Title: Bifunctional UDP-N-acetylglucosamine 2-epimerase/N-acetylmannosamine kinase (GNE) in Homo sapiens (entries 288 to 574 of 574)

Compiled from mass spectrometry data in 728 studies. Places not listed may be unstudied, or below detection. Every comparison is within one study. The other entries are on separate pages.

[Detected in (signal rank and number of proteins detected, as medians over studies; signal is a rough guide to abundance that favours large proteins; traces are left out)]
* fibroblasts (Homo sapiens with Murine respirovirus) | rank 3300 of 7300 (1 study)
* MCF10A cells | rank 3300 of 7300 (4 studies, 2400 to 4200)
* LGG275 astrocytoma cells | rank 2800 of 5300 (1 study)
* U-937 cells | rank 3100 of 6400 (3 studies, 3000 to 3800)
* OKF6/TERT1 cells | rank 2500 of 4100 (1 study)
* Flp-In 293 cells | rank 3400 of 7700 (1 study)
* 293T cells (Homo sapiens with Severe acute respiratory syndrome coronavirus 2) | rank 3400 of 7600 (1 study)
* KURAMOCHI cells | rank 2800 of 5100 (1 study)
* liver metastasis | rank 3300 of 7000 (1 study)
* cerebral organoids | rank 3400 of 7200 (4 studies, 2800 to 4200)
* iPSC-derived neurons | rank 3300 of 6900 (5 studies, 1900 to 4200)
* OCI-AML3 cells | rank 2600 of 4300 (3 studies, 1500 to 2800)
* 293T cells | rank 3500 of 7600 (1 study)
* Calu-3 cells (Homo sapiens with Severe acute respiratory syndrome coronavirus 2) | rank 3500 of 7400 (3 studies, 2200 to 3900)
* ovarian carcinoma | rank 2700 of 4400 (1 study)
* H441 cells | rank 3500 of 7700 (2 studies, 3400 to 3600)
* neural progenitor cells | rank 3500 of 7500 (2 studies, 2700 to 4200)
* BT-20 cells | rank 3600 of 8100 (1 study)
* NCI-H1650 cells | rank 2300 of 3300 (1 study)
* OVSAHO cells | rank 2800 of 5000 (1 study)
* THP-1 macrophages (Homo sapiens with Vaccinia virus) | rank 3400 of 7200 (1 study)
* cervical squamous cell carcinoma cells | rank 3200 of 6300 (1 study)
* HUVEC | rank 3500 of 7500 (4 studies, 2700 to 5900)
* Ewing sarcoma xenograft tumors (Homo sapiens with Mus musculus) | rank 3000 of 5600 (1 study)
* HFFF-TERT fibroblasts (Homo sapiens with Human betaherpesvirus 5) | rank 3600 of 7800 (1 study)
* HD-MB03 cells | rank 2700 of 4300 (2 studies, 2400 to 3000)
* pluripotent stem cell-derived neurons | rank 2600 of 4100 (1 study)
* HFF-1 cells (Homo sapiens with Human betaherpesvirus 5) | rank 2900 of 5100 (1 study)
* TEX cells | rank 3400 of 6800 (1 study)
* BeWo b30 cells | rank 2600 of 4000 (1 study)
* BE(2)-C cells | rank 3500 of 7400 (1 study)
* EOL-1 cells | rank 3100 of 5900 (1 study)
* adrenal gland | rank 3400 of 6900 (2 studies, 3100 to 3800)
* fibroblasts (Homo sapiens with human cytomegalovirus) | rank 3400 of 6600 (1 study)
* NCI-H2030 cells | rank 3100 of 5600 (2 studies, 2800 to 3400)
* KGN cells | rank 2600 of 4100 (3 studies, 1900 to 2800)
* SD-1 cells | rank 3100 of 5700 (1 study)
* exocrine pancreas | rank 3100 of 5800 (2 studies, 3000 to 3300)
* HFFF-TERT fibroblasts (Homo sapiens with human cytomegalovirus) | rank 3500 of 7300 (1 study)
* retinal pigment epithelium | rank 3500 of 7100 (1 study)
* bronchoalveolar lavage fluid | rank 2800 of 4600 (1 study)
* SW480 cells | rank 3600 of 7700 (4 studies, 2300 to 4700)
* BT-474 cells | rank 3100 of 5600 (3 studies, 2600 to 3800)
* urothelial cells (Homo sapiens with BK polyomavirus) | rank 3600 of 7500 (1 study)
* iPSC-derived cardiac cells | rank 3400 of 6800 (1 study)
* SNU-C5 cells (Homo sapiens with Escherichia coli) | rank 4000 of 9100 (1 study)
* lung | rank 4100 of 9800 (2 studies, 3200 to 5000)
* urothelial cells | rank 3600 of 7500 (1 study)
* TT cells | rank 3800 of 8100 (1 study)
* skin fibroblasts | rank 2800 of 4400 (3 studies, 2600 to 4400)
* limbal epithelial stem cells | rank 2700 of 4100 (1 study)
* SIG-M5 cells | rank 3200 of 5800 (1 study)
* pancreatic tumor | rank 3900 of 8200 (2 studies, 3800 to 3900)
* HK-2 cells (Homo sapiens with Severe acute respiratory syndrome coronavirus 2) | rank 2800 of 4300 (1 study)
* IMR-90 cells | rank 3700 of 7500 (1 study)
* diffuse intrinsic pontine glioma cells | rank 2600 of 3800 (1 study)
* T2 cells | rank 2900 of 4700 (1 study)
* gastric cancer cell lines | rank 3700 of 7500 (1 study)
* HMC3 cells | rank 3900 of 8100 (2 studies, 2400 to 5300)
* Caco-2 cells (Homo sapiens with Severe acute respiratory syndrome coronavirus 2) | rank 3400 of 6300 (2 studies, 3300 to 3600)
* bronchial epithelial cells | rank 3200 of 5500 (1 study)
* SCaBER cells | rank 3200 of 5400 (1 study)
* induced pluripotent stem cells | rank 3800 of 7800 (8 studies, middle half 3300 to 4000)
* HEL cells | rank 3200 of 5500 (1 study)
* kidney | rank 3200 of 5400 (2 studies, 3000 to 3400)
* SNU-C5 cells | rank 3900 of 8000 (1 study)
* DAOY cells | rank 3400 of 5900 (2 studies, 2800 to 4000)
* iPSC-derived astrocytes | rank 3700 of 6900 (3 studies, 3500 to 3900)
* ERα-CALUX cells | rank 3000 of 4700 (1 study)
* ME-1 cells | rank 3400 of 5800 (1 study)
* NT2-D1 cells | rank 3100 of 4800 (1 study)
* naive T cells | rank 3300 of 5400 (1 study)
* OPM-2 cells | rank 4100 of 8100 (1 study)
* HEK293A cells | rank 3000 of 4400 (1 study)
* skin tumor | rank 3700 of 6500 (1 study)
* LP-1 cells | rank 4100 of 8100 (1 study)
* AMO-1 cells | rank 3300 of 5300 (1 study)
* HL-60 cells | rank 3200 of 4800 (2 studies, 2600 to 3800)
* EBC-1 cells | rank 3900 of 7100 (1 study)
* SK-N-BE(2)-C cells | rank 3200 of 4700 (1 study)
* ovarian tumor | rank 3700 of 6400 (1 study)
* gingival fibroblasts (Homo sapiens with Human alphaherpesvirus 1) | rank 3300 of 5200 (1 study)
* cortical organoids | rank 3200 of 4900 (4 studies, 2200 to 3500)
* leukemic stem/progenitor cells | rank 4100 of 7800 (1 study)
* liver sinusoidal endothelial cells | rank 3800 of 6800 (1 study)
* monocyte-derived macrophages | rank 3500 of 5800 (3 studies, 2600 to 3800)
* SKM-1 cells | rank 3600 of 6000 (1 study)
* EA.hy926 cells | rank 4200 of 7900 (2 studies, 3800 to 4600)
* NB4 cells | rank 3700 of 6000 (1 study)
* kidney cortex | rank 3700 of 6200 (1 study)
* esophagus | rank 3700 of 5900 (2 studies, 3100 to 4200)
* THP-1 macrophages | rank 3500 of 5500 (3 studies, 3400 to 3600)
* MFM223 and MDA-MB-231 cells | rank 4000 of 6900 (1 study)
* HaCaT cells | rank 4500 of 9000 (2 studies, 4000 to 5100)
* N/TERT keratinocytes | rank 3300 of 4700 (1 study)
* CD34+ hematopoietic stem/progenitor cells | rank 4000 of 7000 (1 study)
* hepatic stellate cells | rank 3900 of 6400 (1 study)
* PL-21 cells | rank 3700 of 5700 (1 study)
* A431 cells | rank 4300 of 8000 (2 studies, 4000 to 4600)
* UT-7 cells | rank 3700 of 5900 (1 study)
* SK-MEL-147 cells | rank 4400 of 8000 (1 study)
* cultured adipocytes | rank 3800 of 6000 (1 study)
* breast tumor | rank 4000 of 6700 (1 study)
* exocrine pancreas parenchyma | rank 3800 of 5900 (1 study)
* peripheral blood mononuclear cells | rank 3900 of 6100 (4 studies, 2900 to 4500)
* HEL92.1.7 cells | rank 3800 of 5800 (1 study)
* iPSC-derived midbrain dopaminergic neurons | rank 4200 of 6800 (2 studies, 3900 to 4400)
* KG-1a cells | rank 3900 of 6000 (1 study)
* OCI-AML5 cells | rank 3900 of 5900 (1 study)
* MEG-01 cells | rank 4400 of 7400 (1 study)
* pericytes | rank 4200 of 6500 (1 study)
* pericytes (Homo sapiens with Human immunodeficiency virus 1 with Severe acute respiratory syndrome coronavirus 2) | rank 4200 of 6500 (1 study)
* patient-derived tumoroids | rank 4200 of 6600 (1 study)
* neurons | rank 3900 of 5800 (1 study)
* stem cell-derived cerebral organoids | rank 3900 of 5600 (1 study)
* Ramos cells | rank 4200 of 6600 (1 study)
* bone marrow mesenchymal stromal cells | rank 4000 of 5800 (1 study)
* mobilized peripheral blood CD34+ cells | rank 4800 of 8300 (1 study)
* KBM-7 cells | rank 4600 of 7500 (1 study)
* pericytes (Homo sapiens with Severe acute respiratory syndrome coronavirus 2) | rank 4300 of 6500 (1 study)
* MCF7 cells | rank 4600 of 7200 (8 studies, middle half 3800 to 5000)
* telencephalic organoids | rank 4100 of 5900 (1 study)
* iPSC-derived macrophages | rank 4600 of 7200 (2 studies, 3400 to 5800)
* colon cancer cells | rank 4200 of 6100 (1 study)
* SEM cells | rank 4900 of 8100 (1 study)
* OV231 cells | rank 4600 of 7200 (1 study)
* microglia | rank 4600 of 7200 (1 study)
* liver endothelial cells | rank 5100 of 8400 (1 study)
* iPSC-derived cardiomyocytes | rank 5400 of 8800 (2 studies, 3900 to 6800)
* cultured breast cell line | rank 4800 of 6900 (1 study)
* breast | rank 5000 of 7300 (1 study)
* iPSC-derived retinal pigment epithelium | rank 5100 of 7600 (1 study)
* aortic endothelial cells | rank 5500 of 8600 (1 study)
* blood outgrowth endothelial cells | rank 5500 of 8300 (1 study)
* brain endothelial cells | rank 5600 of 8500 (1 study)
* cardiac endothelial cells | rank 5600 of 8400 (1 study)
* lung endothelial cells | rank 5600 of 8500 (1 study)
* kidney endothelial cells | rank 5800 of 8500 (1 study)

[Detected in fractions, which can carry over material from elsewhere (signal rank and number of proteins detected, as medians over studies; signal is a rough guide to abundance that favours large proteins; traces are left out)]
* MIA PaCa-2 cells, soluble fraction | rank 250 of 2000 (1 study)
* MDA-MB-468 cells, culture medium | rank 640 of 2400 (1 study)
* Jurkat cells, extracellular vesicles | rank 1000 of 4100 (2 studies, 830 to 1300)
* HEK293F cells, cytoplasm | rank 1600 of 5700 (1 study)
* fibroblasts, cytosol (Homo sapiens with Murine respirovirus) | rank 1700 of 5900 (1 study)
* IMR-90 cells, insoluble fraction | rank 1900 of 7300 (1 study)
* fibroblasts, cytosol | rank 1800 of 6100 (1 study)
* engineered vascular tissue, ECM-enriched extract (guanidine) | rank 2300 of 7800 (1 study)

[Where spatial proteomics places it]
* cytosol | U2OS cells, Flp-In 293 cells, HEK293 cells, iNeurons, CFBE41o- cells, A549 cells

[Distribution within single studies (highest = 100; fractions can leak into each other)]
* thyroid cancer cells 100, kidney cancer cell lines 84, skin cancer cell lines 78, pancreas cancer cell lines 76, down to stomach cancer cell lines 27
* HCC70 cells 100, BT-549 cells 76, HCC1954 cells 71, HCC1937 cells 53, down to LCC2 cells 27
* SUM149PT cells 100, HCC1143 cells 73, HCC38 cells 73, MDA-MB-157 cells 66, down to MCF7 cells 33
* MDA-MB-468 cells 100, BT-549 cells 96, MDA-MB-231 cells 79, HCC1937 cells 63, down to SUM185PE cells 34
* hepatocytes 100, hepatic stellate cells 12, liver sinusoidal endothelial cells 11, Kupffer cells 11
* MM1 cells 100, RS4;11 cells 89, OCI-AML2 cells 88, MM6 cells 86, down to Kasumi-1 cells 11
* A375 cells 100, SH-4 cells 37, SK-MEL-3 cells 22, SK-MEL-1 cells 20, down to G-361 cells 17
* P30-OHKUBO cells 100, MOLT-3 cells 96, PF-382 cells 91, Jurkat cells 90, down to MOLT-16 cells 34
* COR-L24 cells 100, SU.86.86 cells 91, TT cells 36, KYSE-270 cells 5
* Jurkat cells 100, SK-N-AS cells 59, HEK293T cells 51, CAL-33 cells 31
* HEK293T cells 100, U2OS cells 87, RPE1 cells 84, HCT116 cells 56
* PLC/PRF/5 cells 100, HuH-1 cells 48, SNU-387 cells 40, SNU-182 cells 36, down to HuH-6 cells 1
* SK-MEL-2 cells 100, BLM cells 67, NCI-H1975 cells 51, Jurkat cells 50, down to A431 cells 27
* AsPC-1 cells 100, HPAC cells 84, PANC-1 cells 51, MIA PaCa-2 cells 30, down to Panc 10.05 cells 5
* Jurkat cells 100, A549 cells 89, K562 cells 85, RKO cells 85, down to LNCaP cells 6
* PLC/PRF/5 cells 100, HuH-1 cells 48, SNU-387 cells 40, SNU-182 cells 36, down to Huh-6 cells 1
* NCI-H23 cells culture medium 100, NCI-H1437 cells culture medium 59, NCI-H1975 cells culture medium 46
* CaOV3 cells 100, SK-OV-3 cells 39, A2780 cells 36, ES-2 cells 24, down to OVSAHO cells 11
* fractions of neural stem cells: cytosol 100, whole 96, nucleus 28
* BT-549 cells 100, MDA-MB-231 cells 90, MCF10A cells 3
* fractions of MDA-MB-231 cells: small extracellular vesicles 100, blebbisomes 40, motile vesicles 33, large extracellular vesicles 27

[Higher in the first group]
* TYW2 knockout vs wild type [human A375 melanoma cells]: 1.6-fold (n=6)
* adrenocortical tumour vs normal adrenal tissue [adrenal gland tissue from children]: 1.9-fold (n=32)
* EBV infection (2 days) vs uninfected [primary B cells isolated from human peripheral blood and cultured]: 1.6-fold (n=3)
* EBV infection (4 days) vs uninfected [primary B cells isolated from human peripheral blood and cultured]: 1.7-fold (n=3)
* SARS-CoV-2 infection vs mock, both vehicle-treated [primary normal human bronchial epithelial cells (NHBE) grown in culture]: 1.7-fold (n=6)
* BT-549 triple-negative breast cancer cells vs non-tumorigenic MCF-10A cells [human BT-549 breast cancer cells vs human MCF-10A breast epithelial cells]: 40-fold (n=9)
* 3D culture vs 2D culture [human C3A hepatocellular carcinoma cells]: 1.6-fold (n=3)
* differentiated cells vs stem cells [differentiated epithelial cells of human colon organoids grown in vitro vs stem cells of human colon organoids grown in vitro]: 1.6-fold (n=3)
* 1% O2 vs 20% O2 for 7 days [primary human coronary artery endothelial cells cultured for 7 days]: 1.6-fold (n=5)
* rosiglitazone vs solvent control [adipocytes differentiated in culture from stromal vascular fraction cells of human subcutaneous adipose tissue]: 1.7-fold (n=7)
* SBDS siRNA vs AllStars control siRNA, 2 days [human foreskin fibroblast line hFF]: 1.3-fold (n=3)
* COX6B1 knockout vs wild type [human HEK293 cells]: 1.9-fold (n=3)
* MG132 vs DMSO in cysteine-free medium [human HEK293T cells]: 1.9-fold (n=4)
* ulcer edge vs paired non-involved tissue [ileal biopsies from patients with Crohn's disease]: 1.7-fold (n=8)
* induced hepatocytes vs iPSCs, both control [induced hepatocytes differentiated from human iPSCs in culture vs human induced pluripotent stem cells]: 1.7-fold (n=5)
* day 1 vs day 0 of neuronal differentiation [H9 human embryonic stem cells differentiating into induced neurons by NGN2 induction]: 1.4-fold (n=2)
* day 2 vs day 0 of neuronal differentiation [H9 human embryonic stem cells differentiating into induced neurons by NGN2 induction]: 1.6-fold (n=2)
* day 4 vs day 0 of neuronal differentiation [H9 human embryonic stem cells differentiating into induced neurons by NGN2 induction]: 1.3-fold (n=2)
* day 6 vs day 0 of neuronal differentiation [H9 human embryonic stem cells differentiating into induced neurons by NGN2 induction]: 1.4-fold (n=2); this study has 3 more such comparisons
* day 7 of neuronal induction vs undifferentiated iPSCs [human iPSC-derived cells carrying doxycycline-inducible NGN2, cultured feeder-free]: 3-fold (n=3)
* day 14 of neuronal induction vs undifferentiated iPSCs [human iPSC-derived cells carrying doxycycline-inducible NGN2, cultured feeder-free]: 3.3-fold (n=3)
* day 1 vs day 0 of doxycycline-induced NGN3 differentiation [human NGN3-inducible iPSC-derived neurons (NGN3m line) differentiated in culture]: 1.8-fold (n=3)
* day 3 vs day 0 of doxycycline-induced NGN3 differentiation [human NGN3-inducible iPSC-derived neurons (NGN3m line) differentiated in culture]: 2-fold (n=3)
* day 5 vs day 0 of doxycycline-induced NGN3 differentiation [human NGN3-inducible iPSC-derived neurons (NGN3m line) differentiated in culture]: 1.8-fold (n=3)
* pitavastatin (24 h) vs DMSO, in BRAF-inhibitor resistant cells [human K029A melanoma cells]: 1.5-fold (n=3)
* chronic BRAF-inhibitor resistant vs parental, both DMSO-treated [human K029A melanoma cells]: 2.3-fold (n=3)
* pitavastatin (24 h) vs DMSO, in LacZ-expressing cells [chronically BRAF-inhibitor adapted human K029A melanoma cells]: 1.4-fold (n=3)
* TGF-β1 (48 h) vs untreated [culture medium of human kidney PDGFRβ+ mesenchymal cells]: 2-fold (n=3)
* day 15 of differentiation vs day 0, wild type [human LUHMES cells differentiated towards neurons in culture]: 2.2-fold (n=3)
* lung tumor vs normal tumor-adjacent tissue [lung tissue of non-small cell lung cancer patients]: 1.8-fold (n=25)
* TGF-β1 (10 days) vs untreated [human MCF10A cells]: 1.4-fold (n=2)
* co-culture with neural progenitor cells vs spheroids alone [human MCF-7 breast cancer cells FACS-sorted from 3D spheroids]: 1.3-fold (n=4)
* MDA-MB-231 triple-negative breast cancer cells vs non-tumorigenic MCF-10A cells [human MDA-MB-231 breast cancer cells vs human MCF-10A breast epithelial cells]: 36-fold (n=9)
* radioresistant vs parental (radiosensitive) [human MDA-MB-231 triple-negative breast cancer cells]: 2.4-fold (n=3)
* CPYPP (10 µM, 24 h) vs untreated [human MDA-MB-435 cells]: 1.8-fold (n=2)
* PC3 prostate cancer cells vs benign RWPE-1 cells, both in MEM [human PC3 prostate cancer cells vs human RWPE-1 benign prostate epithelial cells]: 2.8-fold (n=3)
* signet ring carcinoma cells vs non-cancerous epithelial cells [laser-microdissected cells from formalin-fixed prostate tissue of a patient with signet ring cell carcinoma]: 3.4-fold (n=3)
* STAU1 knockdown vs control [human RD embryonal rhabdomyosarcoma cells]: 3.2-fold (n=3)
* hypoxia vs normoxia, both at pH 7.4 [human SW1222 colorectal cancer cells]: 1.7-fold (n=3)
* hypoxia vs normoxia, both at pH 6.4 [human SW1222 colorectal cancer cells]: 2.5-fold (n=3)
* acidic pH 6.4 vs pH 7.4, both in hypoxia [human SW1222 colorectal cancer cells]: 1.8-fold (n=3)
* Pladienolide B (1.5 nM, 48 h) vs untreated [human SW620 colorectal adenocarcinoma cells]: 1.5-fold (n=3)
* 2% DMSO vs N2B27 medium without DMSO [human naive pluripotent stem cells differentiated in 2D culture toward trophectoderm]: 1.9-fold
* 1 nM R1881 for 14 h vs DMSO [human VCaP prostate cancer cells after 2 days in hormone-deprived medium]: 1.7-fold (n=3)
* 1 nM R1881 for 28 h vs DMSO [human VCaP prostate cancer cells after 2 days in hormone-deprived medium]: 3.1-fold (n=3)

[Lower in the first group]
* BRAF inhibitor-resistant vs sensitive A375 cells [human A375 melanoma cells]: 1.8-fold (n=3)
* vemurafenib (24 h) vs untreated [human A375 melanoma cells]: 1.9-fold (n=3)
* osteogenic induction for 14 days vs growth medium (day 0), control shRNA cells [human ASC/TERT1 adipose-derived mesenchymal stem cells carrying a control shRNA vector]: 1.8-fold (n=3)
* colorectal cancer tumor vs adjacent normal tissue [colon tissue from colorectal cancer patients]: 1.5-fold (n=45)
* 30 days of differentiation vs undifferentiated stem cells [human neocortex-derived neuroepithelial stem cell cultures]: 3.6-fold (n=3)
* 60 days of differentiation vs undifferentiated stem cells [human neocortex-derived neuroepithelial stem cell cultures]: 7-fold (n=3)
* 90 days of differentiation vs undifferentiated stem cells [human neocortex-derived neuroepithelial stem cell cultures]: 12-fold (n=3)
* 120 days of differentiation vs undifferentiated stem cells [human neocortex-derived neuroepithelial stem cell cultures]: 5.1-fold (n=2)
* orthochromatic stage vs polychromatophilic stage [FACS-sorted erythroid cells from in vitro differentiation of human CD34+ hematopoietic stem and progenitor cells]: 1.6-fold (n=4)
* STIL vs FOXJ1-negative epithelium [laser-microdissected epithelial cells from human fallopian tube lesions and high-grade serous carcinoma]: 1.6-fold (n=8)
* invasive carcinoma vs FOXJ1-negative epithelium [laser-microdissected epithelial cells from human fallopian tube lesions and high-grade serous carcinoma]: 1.6-fold (n=6)
* 40 µM berberine vs DMSO control [human HCT116 colon cancer cells]: quantified only in control (n=3, technical repeats)
* PNPLA3-I148M vs wild-type PNPLA3 [human Hep3B hepatoma cells with endogenous PNPLA3 (HiBiT-tagged)]: 1.4-fold (n=8)
* day 7 vs day 0 of differentiation [human imBMEP-A immortalized bone marrow erythroid progenitor cells]: 2.2-fold (n=8)
* iPSC 201B7 vs parental dermal fibroblasts [human induced pluripotent stem cells 201B7 vs human dermal fibroblasts HDF1388 in culture]: 5-fold (n=3)
* day 7 of differentiation vs day 0 iPSCs [human Ff-I01 iPSCs differentiated into hepatocyte-like cells in 2D culture]: 3.6-fold (n=3)
* day 9 of differentiation vs day 0 iPSCs [human Ff-I01 iPSCs differentiated into hepatocyte-like cells in 2D culture]: 3.4-fold (n=3)
* day 11 of differentiation vs day 0 iPSCs [human Ff-I01 iPSCs differentiated into hepatocyte-like cells in 2D culture]: 2.8-fold (n=3)
* day 13 of differentiation vs day 0 iPSCs [human Ff-I01 iPSCs differentiated into hepatocyte-like cells in 2D culture]: 1.9-fold (n=3); this study has 2 more such comparisons
* basal-out suspension culture vs Matrigel culture, both in differentiation medium for 6 days [human jejunal enteroids derived from adult stem cells]: 2.7-fold (n=4)
* apical-out suspension culture vs Matrigel culture, both in differentiation medium for 6 days [human jejunal enteroids derived from adult stem cells]: 3.9-fold (n=4)
* pitavastatin plus GGPP vs pitavastatin alone, in BRAF-inhibitor resistant cells [human K029A melanoma cells]: 1.6-fold (n=3)
* differentiation day 1 (24 h) vs proliferating myoblasts (day -1) [immortalized human KM155C25 skeletal muscle satellite cells]: 1.6-fold (n=3)
* differentiation day 2 (48 h) vs proliferating myoblasts (day -1) [immortalized human KM155C25 skeletal muscle satellite cells]: 1.6-fold (n=3)
* differentiation day 3 (72 h) vs proliferating myoblasts (day -1) [immortalized human KM155C25 skeletal muscle satellite cells]: 1.5-fold (n=3)
* differentiation day 4 (96 h) vs proliferating myoblasts (day -1) [immortalized human KM155C25 skeletal muscle satellite cells]: 1.6-fold (n=3)
* hepatocellular carcinoma tumor vs adjacent non-tumor tissue [liver tissue from patients with hepatocellular carcinoma]: 2.9-fold (n=124)
* hepatocellular carcinoma tumor vs matched adjacent non-tumor tissue [liver tissue of hepatocellular carcinoma patients]: 2.6-fold (n=8)
* lymphocyte-rich hepatocellular carcinoma vs adjacent normal tissue [formalin-fixed paraffin-embedded liver tissue from patients with hepatocellular carcinoma]: 1.7-fold (n=13)
* hepatocellular carcinoma tumor vs adjacent non-tumorous liver [immune cell-depleted cell pellets (tumor, hepatocyte and stromal cells) from liver tissue of patients with hepatocellular carcinoma]: 3-fold (n=29)
* long-term estrogen-deprived (LTED) cells in their own estrogen-free medium vs parental cells in normal medium [human MCF7 breast cancer cells]: 1.6-fold (n=3)
* long-term estrogen deprivation vs parental regular medium [human MCF7 breast cancer cells]: 1.9-fold (n=3)
* crenolanib plus HPI-1 combination vs DMSO control [human MOLM-14 acute myeloid leukemia cells]: 1.4-fold (n=3)
* day 10 vs day 1 of differentiation, with IGF1 [primary human myotubes differentiated in culture from skeletal muscle myoblasts in serum-free medium]: 1.6-fold (n=4)
* ALKAL2 with lorlatinib vs ALKAL2 alone, 24 h [human NB1 neuroblastoma cells]: 1.3-fold (n=2)
* EZH2 inhibitor vs DMSO [human OCI-Ly18 diffuse large B cell lymphoma cells]: 1.9-fold (n=4)
* sotorasib (5 days) vs DMSO [human pancreatic ductal adenocarcinoma cells]: 1.9-fold (n=3)
* 500 nM brequinar (7 days) vs DMSO [human PaTu-8902 pancreatic cancer cells]: 1.6-fold (n=3)
* ZNF217 knockout vs wild type [human RC-K8 lymphoma cell clones]: 2.8-fold (n=4)
* day 3 vs day 0 of neuronal induction, 2D culture [human ReNcell neural stem cells differentiated into neurons]: 1.7-fold (n=2)
* day 8 vs day 0 of neuronal induction, 2D culture [human ReNcell neural stem cells differentiated into neurons]: 2-fold (n=2)
* day 18 vs day 0 of neuronal induction, 2D culture [human ReNcell neural stem cells differentiated into neurons]: 2.1-fold (n=2)
* day 3 vs day 0 of neuronal induction, 3D culture [human ReNcell neural stem cells differentiated into neurons]: 1.7-fold (n=2)
* day 8 vs day 0 of neuronal induction, 3D culture [human ReNcell neural stem cells differentiated into neurons]: 1.3-fold (n=2)
* FB23-2 (8 µM, 24 h) vs DMSO [patient-derived SU-DIPGXIII diffuse midline glioma cells]: quantified only in DMSO control (n=3)
* chronic vs acute stimulation at day 6 [in vitro stimulated primary human T cells]: 2.5-fold (n=3)
* PMA-differentiated M0 macrophages vs undifferentiated THP-1 monocytes [PMA-differentiated human THP-1 macrophages vs human THP-1 cells]: 2.4-fold (n=3)
* BAP1 overexpression vs control [trophoblast organoids derived from human trophoblast stem cells]: 1.6-fold (n=3)

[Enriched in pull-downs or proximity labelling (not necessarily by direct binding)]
* BirA*-LSD1 pull-down vs BirA*-NLS [streptavidin pull-downs from human HEK293T cells transiently expressing BirA* fusion proteins]: 3.9-fold (n=3)
* BirA*-PHF21A pull-down vs BirA*-NLS [streptavidin pull-downs from human HEK293T cells transiently expressing BirA* fusion proteins]: 4.4-fold (n=3)
* BioID2-LRRK2 pull-down vs BioID2 tag alone [BioID2 streptavidin pull-downs from human HEK293T cells]: 3.5-fold (n=9)
* split TurboID tau repeat domain proximity labeling vs mock transfection [streptavidin pull-downs of biotinylated proteins from human HEK293T cells]: quantified only in split TurboID TauRD (n=6)
* IRE1α-TurboID vs V5-TurboID control, both with tunicamycin [streptavidin pull-downs of biotinylated proteins from human HMC-1.2 mast cell leukemia cells expressing IRE1α-TurboID vs streptavidin pull-downs of biotinylated proteins from human HMC-1.2 mast cell leukemia cells expressing V5-TurboID]: 16-fold (n=3)
* UltraID-MALT1 wild type vs UltraID-P2A-MALT1 control [streptavidin pull-downs of biotin-labelled proteins from MALT1-knockout Jurkat cells reconstituted with UltraID constructs]: quantified only in UltraID-MALT1 wt (n=3)
* Flag-UBL3 pull-down vs Flag empty vector [anti-FLAG pull-downs from human MDA-MB-231 cells]: 15-fold (n=3)
* Flag-UBL3 pull-down vs Flag-UBL3 C113/114A mutant pull-down [anti-FLAG pull-downs from human MDA-MB-231 cells]: 8.6-fold (n=3)

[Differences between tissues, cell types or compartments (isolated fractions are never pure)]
* nucleus vs cytosol, resting cells [Homo sapiens CD4+ T cells]: 2.4-fold lower (n=3)
* membrane/organelle fraction vs cytosol, resting cells [Homo sapiens CD4+ T cells]: 2.2-fold lower (n=3)
* supermeres vs extracellular vesicle pellet, 2D culture [conditioned medium of human DiFi colorectal cancer cells]: 17-fold lower (n=3)
* fibroblasts vs iPSCs [Homo sapiens]: 1.4-fold higher (n=3)
* foreskin fibroblasts vs HS980 embryonic stem cells [Homo sapiens]: 1.4-fold higher (n=3)
* immortalized HCMEC/D3 cells vs primary HBMVEC [Homo sapiens]: 2.5-fold higher (n=3)
* HCT116 vs HCT15 cells, both with BSA vehicle [Homo sapiens]: 2.1-fold lower (n=6)
* nuclear fraction vs cytoplasmic fraction [Homo sapiens HEK293F cells]: 3.9-fold lower (n=4)
* hepatic stellate cells vs hepatocytes [Homo sapiens]: 7.9-fold lower (n=3)
* hiPS cells vs HEK293 cells, both carrying inducible KRAB-dCas9 [Homo sapiens]: 14-fold lower (n=3)
* KURAMOCHI vs CAOV3 cells [Homo sapiens]: 8.1-fold lower (n=6)
* CD44-negative GLAST-negative oligodendrocyte-like cells vs CD44-positive GLAST-positive astrocyte-like cells [sorted cells of the IDH1-mutant astrocytoma-derived line LGG275 after growth factor withdrawal]: 2-fold higher (n=3)
* liver sinusoidal endothelial cells vs hepatocytes [Homo sapiens]: 8.3-fold lower (n=3)
* MoVes vs small EVs [extracellular vesicles from human MDA-MB-231 breast cancer cells]: 2.8-fold lower (n=3)
* nucleus vs whole cell input [human neural stem cells]: 2.7-fold lower (n=4)
* nucleus vs cytosol [human neural stem cells]: 3.1-fold lower (n=4)
* islets vs exocrine tissue, non-pregnant [Homo sapiens]: 2.1-fold higher (n=6)

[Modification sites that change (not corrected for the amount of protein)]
* K385 acetylation (Q9Y223): HDAC3 knockout with catalytically inactive HDAC3 vs wild type [human HAP1 cells]: 1.6-fold lower (n=3)